== Mus musculus Serpinb3a – Serine (or cysteine) peptidase inhibitor, clade B (ovalbumin), member 3A [G3X9V8] ==

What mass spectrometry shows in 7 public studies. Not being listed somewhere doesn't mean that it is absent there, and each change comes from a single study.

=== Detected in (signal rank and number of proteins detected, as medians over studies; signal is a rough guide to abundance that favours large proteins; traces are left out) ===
• feces (microbial community with Mus musculus); no. 130 of 750 (1 study)
• forepaw; no. 480 of 3500 (1 study)
• back skin; no. 540 of 3600 (1 study)
• skin; no. 920 of 5500 (2 studies, 760 to 1100)
• stomach; no. 2000 of 7700 (3 studies, 430 to 2100)
• thymus; no. 3000 of 8000 (1 study)

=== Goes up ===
• RDEB vs wild type, 3-4 weeks old, in forepaws of mice: 2.2× (n=3)
• RDEB vs wild type, 10 weeks old, in forepaws of mice: 4.2× (n=3)